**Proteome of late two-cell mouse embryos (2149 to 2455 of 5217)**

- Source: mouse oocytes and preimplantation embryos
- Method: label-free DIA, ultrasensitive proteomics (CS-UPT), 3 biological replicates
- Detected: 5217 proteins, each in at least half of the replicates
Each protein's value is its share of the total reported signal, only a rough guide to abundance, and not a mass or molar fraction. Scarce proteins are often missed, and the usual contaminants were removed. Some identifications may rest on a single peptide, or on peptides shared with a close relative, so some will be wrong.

- Pip4k2a – Phosphatidylinositol 5-phosphate 4-kinase type-2 alpha  49 ppm
- Sephs1 – Selenide, water dikinase 1  49 ppm
- Slc15a4 – Solute carrier family 15 member 4  49 ppm
- Tbc1d9b – TBC1 domain family member 9B  49 ppm
- Sdcbp2 – Syntenin-2  49 ppm
- Cog3 – Conserved oligomeric Golgi complex subunit 3  49 ppm
- Gpx4 – Phospholipid hydroperoxide glutathione peroxidase GPX4  49 ppm
- Ndufaf5 – Arginine-hydroxylase NDUFAF5, mitochondrial  49 ppm
- Xpo5 – Exportin-5  49 ppm
- Ipcef1 – Interactor protein for cytohesin exchange factors 1  49 ppm
- Macf1 – Microtubule-actin cross-linking factor 1, isoforms 1/2/3/4  49 ppm
- B4galt2 – Beta-1,4-galactosyltransferase 2  49 ppm
- Lamtor2 – Ragulator complex protein LAMTOR2  49 ppm
- Fam241b – Protein FAM241B  49 ppm
- Etfdh – Electron transfer flavoprotein-ubiquinone oxidoreductase, mitochondrial  49 ppm
- Fam83g – Protein FAM83G  49 ppm
- Actl6a – Actin-like protein 6A  49 ppm
- Mthfs – 5-formyltetrahydrofolate cyclo-ligase  49 ppm
- Atp2b4 – Plasma membrane calcium-transporting ATPase 4  49 ppm
- Kdm6a – Lysine-specific demethylase 6A  49 ppm
- Fis1 – Mitochondrial fission 1 protein  49 ppm
- Las1l – Ribosomal biogenesis protein LAS1L  49 ppm
- Alg5 – Dolichyl-phosphate beta-glucosyltransferase  49 ppm
- Gnai3 – Guanine nucleotide-binding protein G(i) subunit alpha-3  49 ppm
- Lancl2 – LanC-like protein 2  49 ppm
- Nptn – Neuroplastin  49 ppm
- Pdia5 – Protein disulfide-isomerase A5  49 ppm
- Ppa2 – Inorganic pyrophosphatase 2, mitochondrial  48 ppm
- Slc6a9 – Sodium- and chloride-dependent glycine transporter 1  48 ppm
- Gtpbp1 – GTP-binding protein 1  48 ppm
- Cpne3 – Copine-3  48 ppm
- Uck2 – Uridine-cytidine kinase 2  48 ppm
- Spg7 – Mitochondrial inner membrane m-AAA protease component paraplegin  48 ppm
- Usp47 – Ubiquitin carboxyl-terminal hydrolase 47  48 ppm
- Ghitm – Growth hormone-inducible transmembrane protein  48 ppm
- Helz – Probable helicase with zinc finger domain  48 ppm, detected in 2 of 3
- Fip1l1 – Pre-mRNA 3'-end-processing factor FIP1  48 ppm
- Jpt1 – Jupiter microtubule associated homolog 1  48 ppm
- Sf1 – Splicing factor 1  48 ppm
- Q9D937 – Uncharacterized protein C11orf98 homolog  48 ppm
- Kif5b – Kinesin-1 heavy chain  48 ppm
- Emc6 – ER membrane protein complex subunit 6  48 ppm
- Triqk – Triple QxxK/R motif-containing protein  48 ppm
- Rock2 – Rho-associated protein kinase 2  48 ppm
- Cbr3 – Carbonyl reductase [NADPH] 3  48 ppm
- Aldh1l1 – Cytosolic 10-formyltetrahydrofolate dehydrogenase  48 ppm
- Tmem41b – Transmembrane protein 41B  48 ppm
- Ptrh2 – Peptidyl-tRNA hydrolase 2, mitochondrial  48 ppm
- Sh3bp2 – SH3 domain-binding protein 2  48 ppm
- Nup62 – Nuclear pore glycoprotein p62  48 ppm
- Guca1a – Guanylyl cyclase-activating protein 1  48 ppm
- Ndfip2 – NEDD4 family-interacting protein 2  48 ppm
- Psmg2 – Proteasome assembly chaperone 2  48 ppm
- Nrbf2 – Nuclear receptor-binding factor 2  48 ppm
- Atg2a – Autophagy-related protein 2 homolog A  48 ppm
- Bclaf1 – Bcl-2-associated transcription factor 1  48 ppm
- Rnf34 – E3 ubiquitin-protein ligase RNF34  47 ppm
- Ythdf2 – YTH domain-containing family protein 2  47 ppm
- Ngef – Ephexin-1  47 ppm
- L2hgdh – L-2-hydroxyglutarate dehydrogenase, mitochondrial  47 ppm
- Trip13 – Pachytene checkpoint protein 2 homolog  47 ppm
- Depdc7 – DEP domain-containing protein 7  47 ppm
- Egln1 – Egl nine homolog 1  47 ppm
- Tiprl – TIP41-like protein  47 ppm
- Diablo – Diablo IAP-binding mitochondrial protein  47 ppm
- Nmt1 – Glycylpeptide N-tetradecanoyltransferase 1  47 ppm
- Mcts1 – Malignant T-cell-amplified sequence 1  47 ppm
- Focad – Focadhesin  47 ppm
- Dpcd – Protein DPCD  47 ppm
- Glcci1 – Glucocorticoid-induced transcript 1 protein  47 ppm
- Wipf2 – WAS/WASL-interacting protein family member 2  47 ppm
- Guk1 – Guanylate kinase  47 ppm
- Lars2 – Probable leucine--tRNA ligase, mitochondrial  47 ppm
- Rdh14 – Retinol dehydrogenase 14  47 ppm
- Bcl2l1 – Bcl-2-like protein 1  47 ppm
- Spats2 – Spermatogenesis-associated serine-rich protein 2  47 ppm
- Rimklb – Beta-citrylglutamate synthase B  47 ppm
- Fam177a1 – Protein FAM177A1  47 ppm
- Dip2b – Disco-interacting protein 2 homolog B  47 ppm
- Mtatp8 – ATP synthase F(0) complex subunit 8  47 ppm
- Oga – Protein O-GlcNAcase  47 ppm
- Arglu1 – Arginine and glutamate-rich protein 1  47 ppm
- Tmem168 – Transmembrane protein 168  47 ppm
- Ostf1 – Osteoclast-stimulating factor 1  46 ppm
- Mief1 – Mitochondrial dynamics protein MID51  46 ppm
- Hm13 – Signal peptide peptidase  46 ppm
- Ift56 – Intraflagellar transport protein 56  46 ppm
- Afmid – Kynurenine formamidase  46 ppm
- Ndfip1 – NEDD4 family-interacting protein 1  46 ppm
- Paip1 – Polyadenylate-binding protein-interacting protein 1  46 ppm
- Ptpn1 – Tyrosine-protein phosphatase non-receptor type 1  46 ppm
- Abcb9 – ABC-type oligopeptide transporter ABCB9  46 ppm
- Psmb3 – Proteasome subunit beta type-3  46 ppm
- Icmt – Protein-S-isoprenylcysteine O-methyltransferase  46 ppm
- Pdp1 – [Pyruvate dehydrogenase [acetyl-transferring]]-phosphatase 1, mitochondrial  46 ppm
- Zfand2b – AN1-type zinc finger protein 2B  46 ppm
- Myo1b – Unconventional myosin-Ib  46 ppm
- Wars2 – Tryptophan--tRNA ligase, mitochondrial  46 ppm
- Atg9a – Autophagy-related protein 9A  46 ppm
- Necap2 – Adaptin ear-binding coat-associated protein 2  46 ppm
- Nop56 – Nucleolar protein 56  46 ppm
- Mrps5 – Small ribosomal subunit protein uS5m  46 ppm
- Coq9 – Ubiquinone biosynthesis protein COQ9, mitochondrial  46 ppm
- Ptgr2 – Prostaglandin reductase 2  46 ppm
- Rexo2 – Oligoribonuclease, mitochondrial  45 ppm
- Aktip – AKT-interacting protein  45 ppm
- Atp1a4 – Sodium/potassium-transporting ATPase subunit alpha-4  45 ppm
- Cab39 – Calcium-binding protein 39  45 ppm
- Inppl1 – Phosphatidylinositol 3,4,5-trisphosphate 5-phosphatase 2  45 ppm
- Pcmt1 – Protein-L-isoaspartate(D-aspartate) O-methyltransferase  45 ppm
- Bdh1 – D-beta-hydroxybutyrate dehydrogenase, mitochondrial  45 ppm
- Atl3 – Atlastin-3  45 ppm
- Hdac1 – Histone deacetylase 1  45 ppm
- Acads – Short-chain specific acyl-CoA dehydrogenase, mitochondrial  45 ppm
- Tprg1l – Tumor protein p63-regulated gene 1-like protein  45 ppm
- Pla2g15 – Lysosomal phospholipase A and acyltransferase  45 ppm
- Tiam1 – Rho guanine nucleotide exchange factor TIAM1  45 ppm
- Srsf6 – Serine/arginine-rich splicing factor 6  45 ppm
- Oxa1l – Mitochondrial inner membrane protein OXA1L  45 ppm
- Ei24 – Etoposide-induced protein 2.4  45 ppm
- Gstk1 – Glutathione S-transferase kappa 1  45 ppm
- Sorbs2 – Sorbin and SH3 domain-containing protein 2  45 ppm
- Nfu1 – NFU1 iron-sulfur cluster scaffold homolog, mitochondrial  45 ppm
- Zfand6 – AN1-type zinc finger protein 6  45 ppm
- Acy1 – Aminoacylase-1  45 ppm
- Rheb – GTP-binding protein Rheb  45 ppm
- Shroom2 – Protein Shroom2  45 ppm
- Appl1 – DCC-interacting protein 13-alpha  45 ppm
- Ilkap – Integrin-linked kinase-associated serine/threonine phosphatase 2C  45 ppm
- Rnf2 – E3 ubiquitin-protein ligase RING2  45 ppm
- Sin3a – Paired amphipathic helix protein Sin3a  45 ppm
- C4b – Complement C4-B  45 ppm
- Zc2hc1a – Zinc finger C2HC domain-containing protein 1A  45 ppm
- Ddhd2 – Triacylglycerol hydrolase DDHD2  45 ppm
- Ndufs4 – NADH dehydrogenase [ubiquinone] iron-sulfur protein 4, mitochondrial  45 ppm
- Dhcr7 – 7-dehydrocholesterol reductase  45 ppm
- Cert1 – Ceramide transfer protein  45 ppm
- Psip1 – PC4 and SFRS1-interacting protein  45 ppm
- Add1 – Alpha-adducin  44 ppm
- Abhd13 – Protein ABHD13  44 ppm, detected in 2 of 3
- Hnrnpdl – Heterogeneous nuclear ribonucleoprotein D-like  44 ppm
- Smarcc1 – SWI/SNF complex subunit SMARCC1  44 ppm
- Rrbp1 – Ribosome-binding protein 1  44 ppm
- Pelo – Protein pelota homolog  44 ppm
- Pdcd2 – Programmed cell death protein 2  44 ppm
- Tcof1 – Treacle protein  44 ppm
- Htt – Huntingtin  44 ppm
- Ccz1 – Vacuolar fusion protein CCZ1 homolog  44 ppm
- Cdc73 – Parafibromin  44 ppm
- Rnf181 – E3 ubiquitin-protein ligase RNF181  44 ppm
- Wdtc1 – WD and tetratricopeptide repeats protein 1  44 ppm
- Itgb5 – Integrin beta-5  44 ppm
- Pcyox1 – Prenylcysteine oxidase 1  44 ppm
- Lnpk – Endoplasmic reticulum junction formation protein lunapark  44 ppm
- Nup35 – Nucleoporin NUP35  44 ppm
- Atg3 – Ubiquitin-like-conjugating enzyme ATG3  44 ppm
- B2m – Beta-2-microglobulin  44 ppm
- Avl9 – Late secretory pathway protein AVL9 homolog  44 ppm
- Gcc2 – GRIP and coiled-coil domain-containing protein 2  44 ppm
- Reep6 – Receptor expression-enhancing protein 6  44 ppm
- Wsb1 – WD repeat and SOCS box-containing protein 1  44 ppm
- Ppp1cc – Serine/threonine-protein phosphatase PP1-gamma catalytic subunit  44 ppm
- Rhbdd1 – Rhomboid-related protein 4  44 ppm
- Rmdn1 – Regulator of microtubule dynamics protein 1  44 ppm
- Stx7 – Syntaxin-7  44 ppm
- Maip1 – m-AAA protease-interacting protein 1, mitochondrial  44 ppm
- Cdc37l1 – Hsp90 co-chaperone Cdc37-like 1  44 ppm
- Fbxo38 – F-box only protein 38  44 ppm
- Cherp – Calcium homeostasis endoplasmic reticulum protein  44 ppm
- Pmpca – Mitochondrial-processing peptidase subunit alpha  44 ppm
- Itpr1 – Inositol 1,4,5-trisphosphate-gated calcium channel ITPR1  44 ppm
- Zmpste24 – CAAX prenyl protease 1 homolog  44 ppm
- Rplp1 – Large ribosomal subunit protein P1  43 ppm
- Selenow – Selenoprotein W  43 ppm
- Vps51 – Vacuolar protein sorting-associated protein 51 homolog  43 ppm
- Snx15 – Sorting nexin-15  43 ppm
- Cab39l – Calcium-binding protein 39-like  43 ppm
- Eef1e1 – Eukaryotic translation elongation factor 1 epsilon-1  43 ppm
- Rpl32 – Large ribosomal subunit protein eL32  43 ppm
- Hmces – Abasic site processing protein HMCES  43 ppm
- Tk2 – Thymidine kinase 2, mitochondrial  43 ppm
- Retreg3 – Reticulophagy regulator 3  43 ppm
- Smap1 – Stromal membrane-associated protein 1  43 ppm
- Arfgef1 – Brefeldin A-inhibited guanine nucleotide-exchange protein 1  43 ppm
- Epb41l3 – Band 4.1-like protein 3  43 ppm
- Prpf3 – U4/U6 small nuclear ribonucleoprotein Prp3  43 ppm
- Ccnb1 – G2/mitotic-specific cyclin-B1  43 ppm
- Wfs1 – Wolframin  43 ppm
- Echdc1 – Ethylmalonyl-CoA decarboxylase  43 ppm
- Crabp2 – Cellular retinoic acid-binding protein 2  43 ppm
- Ash2l – Set1/Ash2 histone methyltransferase complex subunit ASH2  43 ppm
- Tjp1 – Tight junction protein 1  43 ppm
- Top2a – DNA topoisomerase 2-alpha  43 ppm
- Ndufv2 – NADH dehydrogenase [ubiquinone] flavoprotein 2, mitochondrial  43 ppm
- Rab32 – Ras-related protein Rab-32  43 ppm
- Tmed4 – Transmembrane emp24 domain-containing protein 4  43 ppm
- Srprb – Signal recognition particle receptor subunit beta  43 ppm
- Fam221a – Protein FAM221A  43 ppm
- Babam2 – BRISC and BRCA1-A complex member 2  43 ppm
- Coa3 – Cytochrome c oxidase assembly factor 3 homolog, mitochondrial  43 ppm
- Surf1 – Surfeit locus protein 1  43 ppm
- Rnmt – mRNA cap guanine-N(7) methyltransferase  43 ppm
- Dctn4 – Dynactin subunit 4  43 ppm
- Hadh – Hydroxyacyl-coenzyme A dehydrogenase, mitochondrial  43 ppm
- Trappc11 – Trafficking protein particle complex subunit 11  43 ppm
- Angel2 – Protein angel homolog 2  43 ppm
- Mob1b/Mob1a – MOB kinase activator 1B  43 ppm
- Rras2 – Ras-related protein R-Ras2  43 ppm
- Nf2 – Merlin  43 ppm
- Ninj1 – Ninjurin-1  43 ppm
- Oard1 – ADP-ribose glycohydrolase OARD1  42 ppm
- Golph3l – Golgi phosphoprotein 3-like  42 ppm
- Atg7 – Ubiquitin-like modifier-activating enzyme ATG7  42 ppm
- Tmem19 – Transmembrane protein 19  42 ppm
- Rnf14 – E3 ubiquitin-protein ligase RNF14  42 ppm
- Rdh12 – Retinol dehydrogenase 12  42 ppm
- Gdi1 – Rab GDP dissociation inhibitor alpha  42 ppm
- Ppwd1 – Peptidylprolyl isomerase domain and WD repeat-containing protein 1  42 ppm
- Pola2 – DNA polymerase alpha subunit B  42 ppm
- Numa1 – Nuclear mitotic apparatus protein 1  42 ppm
- Arhgap17 – Rho GTPase-activating protein 17  42 ppm
- Capns1 – Calpain small subunit 1  42 ppm
- Supv3l1 – ATP-dependent RNA helicase SUPV3L1, mitochondrial  42 ppm
- Uap1 – UDP-N-acetylhexosamine pyrophosphorylase  42 ppm
- Supt5h – Transcription elongation factor SPT5  42 ppm
- Dis3 – Exosome complex exonuclease RRP44  42 ppm
- Mccc2 – Methylcrotonoyl-CoA carboxylase beta chain, mitochondrial  42 ppm
- Epb41 – Protein 4.1  42 ppm
- Hprt1 – Hypoxanthine-guanine phosphoribosyltransferase  42 ppm
- Scyl1 – N-terminal kinase-like protein  42 ppm
- Phyhipl – Phytanoyl-CoA hydroxylase-interacting protein-like  42 ppm
- Slain2 – SLAIN motif-containing protein 2  42 ppm
- Akt1 – RAC-alpha serine/threonine-protein kinase  42 ppm
- Ero1b – ERO1-like protein beta  42 ppm
- Lsm8 – U6 snRNA-associated Sm-like protein LSm8  42 ppm
- Plch1 – 1-phosphatidylinositol 4,5-bisphosphate phosphodiesterase eta-1  42 ppm
- Mrpl12 – Large ribosomal subunit protein bL12m  42 ppm
- Usp30 – Ubiquitin carboxyl-terminal hydrolase 30  42 ppm
- Ssr1 – Translocon-associated protein subunit alpha  42 ppm
- Abhd11 – sn-1-specific diacylglycerol lipase ABHD11  42 ppm
- Smyd3 – Histone-lysine N-methyltransferase SMYD3  42 ppm
- Rgs10 – Regulator of G-protein signaling 10  42 ppm
- Snap29 – Synaptosomal-associated protein 29  42 ppm
- Nudt7 – Peroxisomal coenzyme A diphosphatase NUDT7  41 ppm
- Uqcrh – Cytochrome b-c1 complex subunit 6, mitochondrial  41 ppm
- Spryd7 – SPRY domain-containing protein 7  41 ppm
- Rab8b – Ras-related protein Rab-8B  41 ppm
- Cog4 – Conserved oligomeric Golgi complex subunit 4  41 ppm
- Stx2 – Syntaxin-2  41 ppm
- Srsf10 – Serine/arginine-rich splicing factor 10  41 ppm
- Sdf2 – Stromal cell-derived factor 2  41 ppm
- Isoc1 – Isochorismatase domain-containing protein 1  41 ppm
- Ska3 – SKA complex subunit 3  41 ppm
- Txndc9 – Thioredoxin domain-containing protein 9  41 ppm
- Wbp11 – WW domain-binding protein 11  41 ppm
- Acsf2 – Medium-chain acyl-CoA ligase ACSF2, mitochondrial  41 ppm
- Serpina3k – Serine protease inhibitor A3K  41 ppm
- Hps6 – BLOC-2 complex member HPS6  41 ppm
- Tial1 – Nucleolysin TIAR  41 ppm
- Ccdc90b – Coiled-coil domain-containing protein 90B, mitochondrial  41 ppm
- Ndufa6 – NADH dehydrogenase [ubiquinone] 1 alpha subcomplex subunit 6  41 ppm
- Rfc2 – Replication factor C subunit 2  41 ppm
- Sp110 – Sp110 nuclear body protein  41 ppm
- Brme1 – Break repair meiotic recombinase recruitment factor 1  41 ppm
- Pym1 – Partner of Y14 and mago  41 ppm
- Odr4 – Protein odr-4 homolog  41 ppm
- Sec11a – Signal peptidase complex catalytic subunit SEC11A  41 ppm
- Jam3 – Junctional adhesion molecule C  41 ppm
- Tox4 – TOX high mobility group box family member 4  41 ppm
- Mrpl43 – Large ribosomal subunit protein mL43  41 ppm
- Lrpap1 – Alpha-2-macroglobulin receptor-associated protein  41 ppm
- Wdr75 – WD repeat-containing protein 75  41 ppm
- Cog7 – Conserved oligomeric Golgi complex subunit 7  41 ppm
- Slc27a1 – Long-chain fatty acid transport protein 1  41 ppm
- Ezh2 – Histone-lysine N-methyltransferase EZH2  41 ppm
- Siah2 – E3 ubiquitin-protein ligase SIAH2  41 ppm
- Sirt2 – NAD-dependent protein deacetylase sirtuin-2  41 ppm
- Uros – Uroporphyrinogen-III synthase  41 ppm
- Gabpb1 – GA-binding protein subunit beta-1  41 ppm
- Gabarapl2 – Gamma-aminobutyric acid receptor-associated protein-like 2  41 ppm
- Arvcf – Splicing regulator ARVCF  41 ppm
- Lzic – Protein LZIC  41 ppm
- Lig4 – DNA ligase 4  41 ppm
- Itpk1 – Inositol-tetrakisphosphate 1-kinase  41 ppm
- Yrdc – Threonylcarbamoyl-AMP synthase  41 ppm
- Gch1 – GTP cyclohydrolase 1  41 ppm
- Ddah1 – N(G),N(G)-dimethylarginine dimethylaminohydrolase 1  41 ppm
- Rab10 – Ras-related protein Rab-10  41 ppm
- Hsdl1 – Inactive hydroxysteroid dehydrogenase-like protein 1  41 ppm
- Napsa – Napsin-A  41 ppm
- Dera – Deoxyribose-phosphate aldolase  41 ppm
- Faf2 – FAS-associated factor 2  41 ppm
- Znf638 – Zinc finger protein 638  40 ppm
- Snrpb/Snrpn – Small nuclear ribonucleoprotein-associated protein B  40 ppm
- Tmem169 – Transmembrane protein 169  40 ppm
- Edf1 – Endothelial differentiation-related factor 1  40 ppm
- Hexim1 – Protein HEXIM1  40 ppm
- Trim43b – Tripartite motif-containing protein 43B  40 ppm
- Ndufb9 – NADH dehydrogenase [ubiquinone] 1 beta subcomplex subunit 9  40 ppm
- Ppil1 – Peptidyl-prolyl cis-trans isomerase-like 1  40 ppm
- Pnp – Purine nucleoside phosphorylase  40 ppm
- Poldip2 – Polymerase delta-interacting protein 2  40 ppm
- Sec63 – Translocation protein SEC63 homolog  40 ppm
- Praf2 – PRA1 family protein 2  40 ppm
- Spdl1 – Protein Spindly  40 ppm
- Cfap97 – Cilia- and flagella-associated protein 97  40 ppm
- Trappc2l – Trafficking protein particle complex subunit 2-like protein  40 ppm